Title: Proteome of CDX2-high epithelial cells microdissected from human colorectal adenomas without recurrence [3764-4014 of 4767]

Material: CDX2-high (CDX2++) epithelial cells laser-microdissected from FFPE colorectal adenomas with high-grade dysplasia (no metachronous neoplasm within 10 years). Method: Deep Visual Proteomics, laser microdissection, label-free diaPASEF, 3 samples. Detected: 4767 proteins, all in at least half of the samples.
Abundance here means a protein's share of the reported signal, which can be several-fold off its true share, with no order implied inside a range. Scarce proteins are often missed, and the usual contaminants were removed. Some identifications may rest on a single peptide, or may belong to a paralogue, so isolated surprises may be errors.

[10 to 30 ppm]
- ABCC1, Multidrug resistance-associated protein 1
- AGRN, Agrin
- AGTRAP, Type-1 angiotensin II receptor-associated protein
- AIDA, Axin interactor, dorsalization-associated protein
- ALAD, Delta-aminolevulinic acid dehydratase
- ALG5, Dolichyl-phosphate beta-glucosyltransferase
- ANAPC1, Anaphase-promoting complex subunit 1
- ANO10, Anoctamin-10
- APLF, Aprataxin and PNK-like factor
- APOOL, MICOS complex subunit MIC27
- ARFGAP3, ADP-ribosylation factor GTPase-activating protein 3
- ARFGEF3, Brefeldin A-inhibited guanine nucleotide-exchange protein 3
- ARHGAP27, Rho GTPase-activating protein 27
- ARHGAP32, Rho GTPase-activating protein 32
- ARHGAP4, Rho GTPase-activating protein 4
- ARHGEF2, Rho guanine nucleotide exchange factor 2
- ARID1B, AT-rich interactive domain-containing protein 1B
- ARMC8, Armadillo repeat-containing protein 8
- ARRDC1, Arrestin domain-containing protein 1
- ARVCF, Splicing regulator ARVCF
- ASNS, Asparagine synthetase [glutamine-hydrolyzing]
- ATG5, Autophagy protein 5
- ATM, Serine-protein kinase ATM
- ATP2C1, Calcium-transporting ATPase type 2C member 1
- ATR, Serine/threonine-protein kinase ATR
- ATXN2, Ataxin-2
- ATXN3, Ataxin-3
- B4GALT1, Beta-1,4-galactosyltransferase 1
- BCCIP, BRCA2 and CDKN1A-interacting protein
- BCL2L15, Bcl-2-like protein 15
- BCL3, B-cell lymphoma 3 protein
- BIRC2, Baculoviral IAP repeat-containing protein 2
- BLMH, Bleomycin hydrolase
- BLOC1S1, Biogenesis of lysosome-related organelles complex 1 subunit 1
- BMS1, Ribosome biogenesis protein BMS1 homolog
- BRCC3
- C8orf33, UPF0488 protein C8orf33
- CALD1, Caldesmon
- CAMK2G, Calcium/calmodulin-dependent protein kinase type II subunit gamma
- CCDC137, Coiled-coil domain-containing protein 137
- CD58, Lymphocyte function-associated antigen 3
- CDK4, Cyclin-dependent kinase 4
- CENPC, Centromere protein C
- CNOT2, CCR4-NOT transcription complex subunit 2
- COL14A1, Collagen alpha-1(XIV) chain
- COL18A1, Collagen alpha-1(XVIII) chain
- COPS6, COP9 signalosome complex subunit 6
- CRBN, Protein cereblon
- DCAKD, Dephospho-CoA kinase domain-containing protein
- DCTN4, Dynactin subunit 4
- DDX28, Probable ATP-dependent RNA helicase DDX28
- DDX52, Probable ATP-dependent RNA helicase DDX52
- DENND1A, DENN domain-containing protein 1A
- DHPS, Deoxyhypusine synthase
- DHX37, Probable ATP-dependent RNA helicase DHX37
- DLG3, Discs large MAGUK scaffold protein 3
- DNAJB2, DnaJ homolog subfamily B member 2
- DNAJC7, DnaJ homolog subfamily C member 7
- DNTTIP2, Deoxynucleotidyltransferase terminal-interacting protein 2
- DYNC1LI1, Cytoplasmic dynein 1 light intermediate chain 1
- ECHDC2, Enoyl-CoA hydratase domain-containing protein 2, mitochondrial
- EEFSEC, Selenocysteine-specific elongation factor
- EFNB1, Ephrin-B1
- EIF2AK2, Interferon-induced, double-stranded RNA-activated protein kinase
- EIF2B2, Translation initiation factor eIF2B subunit beta
- ELAC2, Zinc phosphodiesterase ELAC protein 2
- EMC3, ER membrane protein complex subunit 3
- EPHB4, Ephrin type-B receptor 4
- EXOC5
- FABP2, Fatty acid-binding protein, intestinal
- FAM83F, Protein FAM83F
- FASTKD1, FAST kinase domain-containing protein 1, mitochondrial
- FBXO7, F-box only protein 7
- FHIT, Bis(5'-adenosyl)-triphosphatase
- FN3K, Fructosamine-3-kinase
- FTH1, Ferritin
- FYTTD1, UAP56-interacting factor
- GABPA, GA-binding protein alpha chain
- GBE1, 1,4-alpha-glucan-branching enzyme
- GCC1, GRIP and coiled-coil domain-containing protein 1
- GDAP1, Ganglioside-induced differentiation-associated protein 1
- GET4, Golgi to ER traffic protein 4 homolog
- GLYR1, Cytokine-like nuclear factor N-PAC
- GNAI1, Guanine nucleotide-binding protein G(i) subunit alpha-1
- GOLGA1, Golgin subfamily A member 1
- GPC4, Glypican-4
- GRAMD1A, GRAM domain containing 1A
- GSTM2, Glutathione S-transferase Mu 2
- GTF2E1, General transcription factor IIE subunit 1
- GYS1, Glycogen [starch] synthase, muscle
- H0YHG0, DnaJ homolog subfamily C member 14
- HEATR3, HEAT repeat-containing protein 3
- HEATR5B, HEAT repeat-containing protein 5B
- HMGN5, High mobility group nucleosome-binding domain-containing protein 5
- HPCAL1, Hippocalcin-like protein 1
- IGF1R, Insulin-like growth factor 1 receptor
- IGLV1-47, Immunoglobulin lambda variable 1-47
- ING5, Inhibitor of growth family member 5
- INTS13, Integrator complex subunit 13
- ITIH2, Inter-alpha-trypsin inhibitor heavy chain H2
- ITM2C, Integral membrane protein 2C
- KIF16B, Kinesin-like protein KIF16B
- L1TD1, LINE-1 type transposase domain-containing protein 1
- LAMA3, Laminin subunit alpha-3
- LAMTOR2, Ragulator complex protein LAMTOR2
- LANCL2, LanC-like protein 2
- LGMN, Legumain
- LSM1, U6 snRNA-associated Sm-like protein LSm1
- LY75, Lymphocyte antigen 75
- LYRM7, Complex III assembly factor LYRM7
- MACROD1, ADP-ribose glycohydrolase MACROD1
- MAK16, Protein MAK16 homolog
- MAPK14, Mitogen-activated protein kinase 14
- MB, Myoglobin
- MBD2, Methyl-CpG-binding domain protein 2
- MBD3, Methyl-CpG-binding domain protein 3
- MBNL2, Muscleblind-like protein 2
- MED16, Mediator of RNA polymerase II transcription subunit 16
- MED30, Mediator of RNA polymerase II transcription subunit 30
- MED4, Mediator of RNA polymerase II transcription subunit 4
- MEP1A, Meprin A subunit alpha
- MGLL, Monoglyceride lipase
- MICAL3, [F-actin]-monooxygenase MICAL3
- MPI, Mannose-6-phosphate isomerase
- MRM1, rRNA methyltransferase 1, mitochondrial
- MRPL46, Large ribosomal subunit protein mL46
- MRPS22
- MRPS35, Small ribosomal subunit protein mS35
- MRPS5, Small ribosomal subunit protein uS5m
- MSI2, RNA-binding protein Musashi homolog 2
- MTA1, Metastasis-associated protein MTA1
- NAPEPLD, N-acyl-phosphatidylethanolamine-hydrolyzing phospholipase D
- NAT1, Arylamine N-acetyltransferase 1
- NBAS, NBAS subunit of NRZ tethering complex
- NCK2, Cytoplasmic protein NCK2
- NDUFA12, NADH dehydrogenase [ubiquinone] 1 alpha subcomplex subunit 12
- NDUFB6, NADH dehydrogenase [ubiquinone] 1 beta subcomplex subunit 6
- NELFCD, Negative elongation factor C/D
- NEMP1, Nuclear envelope integral membrane protein 1
- NOP16, Nucleolar protein 16
- NSMCE4A, Non-structural maintenance of chromosomes element 4 homolog A
- NT5C, 5'(3')-deoxyribonucleotidase, cytosolic type
- NT5E, 5'-nucleotidase
- NUB1, NEDD8 ultimate buster 1
- NUP58, Nucleoporin 58
- OSBPL3, Oxysterol-binding protein-related protein 3
- OTULIN, Ubiquitin thioesterase otulin
- OXNAD1, Oxidoreductase NAD-binding domain-containing protein 1
- PALS2, Protein PALS2
- PANK2, Pantothenate kinase 2, mitochondrial
- PANK4, 4'-phosphopantetheine phosphatase
- PAPOLA, Poly(A) polymerase
- PARVA, Alpha-parvin
- PCF11, Pre-mRNA cleavage complex 2 protein Pcf11
- PDE4D, 3',5'-cyclic-AMP phosphodiesterase 4D
- PDP1, [Pyruvate dehydrogenase [acetyl-transferring]]-phosphatase 1, mitochondrial
- PFDN5, Prefoldin subunit 5
- PIK3C2A, Phosphatidylinositol 4-phosphate 3-kinase C2 domain-containing subunit alpha
- PIK3C2B, Phosphatidylinositol 4-phosphate 3-kinase C2 domain-containing subunit beta
- PNKD, Probable thioesterase PNKD
- POM121C, Nuclear envelope pore membrane protein POM 121C
- POP1, Ribonucleases P/MRP protein subunit POP1
- PPP1R2, Protein phosphatase inhibitor 2
- PPP1R21, Protein phosphatase 1 regulatory subunit 21
- PPP4R3A, Serine/threonine-protein phosphatase 4 regulatory subunit 3A
- PSME3IP1, PSME3-interacting protein
- PTBP2, Polypyrimidine tract-binding protein 2
- PTRH2, Peptidyl-tRNA hydrolase 2, mitochondrial
- PUM2, Pumilio homolog 2
- QPCT, Glutaminyl-peptide cyclotransferase
- RAB11FIP1, Rab11 family-interacting protein 1
- RAB3GAP1, Rab3 GTPase-activating protein catalytic subunit
- RANBP9, Ran-binding protein 9
- RAP2A, Ras-related protein Rap-2a
- RARRES1, Retinoic acid receptor responder protein 1
- RBM19, Probable RNA-binding protein 19
- RCN2, Reticulocalbin-2
- RIOX2, Ribosomal oxygenase 2
- RMDN1, Regulator of microtubule dynamics protein 1
- RNF170, E3 ubiquitin-protein ligase RNF170
- RNF214, RING finger protein 214
- RPL18A, Large ribosomal subunit protein eL20
- RRAGA, Ras-related GTP-binding protein A
- RRP8, Ribosomal RNA-processing protein 8
- RTKN, Rhotekin
- SAR1B, Small COPII coat GTPase SAR1B
- SBF1, Myotubularin-related protein 5
- SCYL2, SCY1-like protein 2
- SEC11C, Signal peptidase complex catalytic subunit SEC11C
- SEC13, Protein SEC13 homolog
- SETD1A, Histone-lysine N-methyltransferase SETD1A
- SH2D4A, SH2 domain-containing protein 4A
- SLC25A46, Mitochondrial outer membrane protein SLC25A46
- SLC35A2, Solute carrier family 35 member A2
- SMAP2, Stromal membrane-associated protein 2
- SMCHD1, Structural maintenance of chromosomes flexible hinge domain-containing protein 1
- SMTN, Smoothelin
- SP100, Nuclear autoantigen Sp-100
- SPAG9, C-Jun-amino-terminal kinase-interacting protein 4
- SPATS2, Spermatogenesis-associated serine-rich protein 2
- SPG7, Mitochondrial inner membrane m-AAA protease component paraplegin
- SRRM1, Serine/arginine repetitive matrix protein 1
- ST6GALNAC6, Alpha-N-acetylgalactosaminide alpha-2,6-sialyltransferase 6
- STAM2, Signal transducing adapter molecule 2
- STAT5B, Signal transducer and activator of transcription 5B
- STK10, Serine/threonine-protein kinase 10
- STRN3, Striatin-3
- SUGP1, SURP and G-patch domain-containing protein 1
- SULT2B1, Sulfotransferase 2B1
- SUOX, Sulfite oxidase, mitochondrial
- SVIL, Supervillin
- TACC1, Transforming acidic coiled-coil-containing protein 1
- TBC1D9B, TBC1 domain family member 9B
- TC2N, Tandem C2 domains nuclear protein
- THOC3, THO complex subunit 3
- TM7SF2, Delta(14)-sterol reductase TM7SF2
- TMEM214, Transmembrane protein 214
- TMEM263, Transmembrane protein 263
- TMPPE, Transmembrane protein with metallophosphoesterase domain
- TNIK, TRAF2 and NCK-interacting protein kinase
- TOR2A, Torsin-2A
- TRIM56, E3 ubiquitin-protein ligase TRIM56
- TSEN34, tRNA-splicing endonuclease subunit Sen34
- TSPAN15, Tetraspanin-15
- TTC39B, Tetratricopeptide repeat protein 39B
- TUBGCP4, Gamma-tubulin complex component 4
- TWF2, Twinfilin-2
- UBP1, Upstream-binding protein 1
- UBQLN4, Ubiquilin-4
- UBR7, Putative E3 ubiquitin-protein ligase UBR7
- UBXN7, UBX domain-containing protein 7
- UNC119B, Protein unc-119 homolog B
- UNG, Uracil-DNA glycosylase
- UQCC3, Ubiquinol-cytochrome-c reductase complex assembly factor 3
- URB1, Nucleolar pre-ribosomal-associated protein 1
- URI1, Unconventional prefoldin RPB5 interactor 1
- UTP25, U3 small nucleolar RNA-associated protein 25 homolog
- UXT, Protein UXT
- VARS2, Valine--tRNA ligase, mitochondrial
- VPS37C, Vacuolar protein sorting-associated protein 37C
- VTN, Vitronectin
- WASHC2C, WASH complex subunit 2C
- WDR46, WD repeat domain 46
- WDR75, WD repeat-containing protein 75
- XIAP, E3 ubiquitin-protein ligase XIAP
- YTHDF3, YTH domain-containing family protein 3
- ZC3H18, Zinc finger CCCH-type containing 18
- ZGPAT, Zinc finger CCCH-type with G patch domain-containing protein
- ZMYND8, MYND-type zinc finger-containing chromatin reader ZMYND8
- ZNF598, E3 ubiquitin-protein ligase ZNF598
- ZNF638, Zinc finger protein 638